# Serum protein changes in dogs with precursor-targeted immune-mediated anemia after splenectomy

Dogs with precursor-targeted immune-mediated anemia that did not respond to immunosuppressive drugs had their spleen removed as an alternative treatment. Serum from the same dogs was sampled before surgery and about two months afterwards, a delay chosen so that the immediate effects of the operation would have passed. Albumin was depleted before data-independent mass spectrometry, and the comparison is after surgery against before.

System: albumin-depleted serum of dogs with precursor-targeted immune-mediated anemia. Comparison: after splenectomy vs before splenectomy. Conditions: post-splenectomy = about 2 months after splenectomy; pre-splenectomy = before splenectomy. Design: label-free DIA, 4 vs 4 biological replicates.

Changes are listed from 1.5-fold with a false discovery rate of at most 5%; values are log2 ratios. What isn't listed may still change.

Of 372 proteins tested, 8 were higher and 9 lower in “post-splenectomy” than in “pre-splenectomy”.

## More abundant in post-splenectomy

| gene | protein name | log2 fold change | replicates agreeing | q |
| --- | --- | --- | --- | --- |
| OMD | Osteomodulin | +2.8 | 4/4 | 0.01 |
| A1BG | Alpha-1-B glycoprotein | +2.1 | 4/4 | 0.009 |
| POSTN | Periostin | +2.1 | 4/4 | 0.04 |
| CLEC3B | C-type lectin domain family 3 member B | +1.5 | 4/4 | 0.04 |
| SHBG | Sex hormone binding globulin | +1.3 | 4/4 | 0.03 |
| C4BPA | Complement component 4 binding protein alpha | +1.1 | 4/4 | 0.01 |
| PROS1 | Protein S | +1.0 | 4/4 | 0.03 |
| C3 | Complement C3 | +0.9 | 4/4 | 0.04 |

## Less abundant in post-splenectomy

| gene or accession | protein | log2 fold change | replicates agreeing | q |
| --- | --- | --- | --- | --- |
| BPIFB4 | BPI fold containing family B member 4 | -4.6 | 4/4 | 0.0004 |
| HP | Haptoglobin | -2.7 | 4/4 | 0.001 |
| ITIH4 | Inter-alpha-trypsin inhibitor heavy chain 4 | -2.1 | 4/4 | 0.01 |
| ITIH3 | Inter-alpha-trypsin inhibitor heavy chain 3 | -1.9 | 4/4 | 0.009 |
| SERPINA3 | Serpin family A member 3 | -1.7 | 4/4 | 0.008 |
| FCN1 | Ficolin 1 | -1.7 | 4/4 | 0.01 |
| VCAM1 | Vascular cell adhesion protein 1 | -1.3 | 4/4 | 0.04 |
| MASP2 | Mannan binding lectin serine peptidase 2 | -1.3 | 4/4 | 0.04 |
| J9P9J6 | Uncharacterized protein | -1.1 | 4/4 | 0.03 |

After splenectomy, the acute-phase proteins haptoglobin, inter-alpha-trypsin inhibitor heavy chain 4 and SERPINA3 are lower, as is heavy chain 3. So are two lectin-pathway complement components, ficolin 1 and MASP2, and BPIFB4 shows the largest fall. Because the same dogs were sampled two months apart, changes from removal of the spleen cannot be separated from recovery from anemia or other changes in clinical course over that time.